TUBB – Tubulin beta chain in Cavia porcellus

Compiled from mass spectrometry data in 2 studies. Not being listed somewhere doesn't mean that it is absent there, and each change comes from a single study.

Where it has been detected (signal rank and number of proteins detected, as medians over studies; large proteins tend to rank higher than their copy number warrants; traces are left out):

choroid | no. 26 of 6700 (1 study)
sclera | no. 35 of 6100 (1 study)
cochlea | no. 120 of 1300 (1 study)
retina | no. 2500 of 6600 (1 study)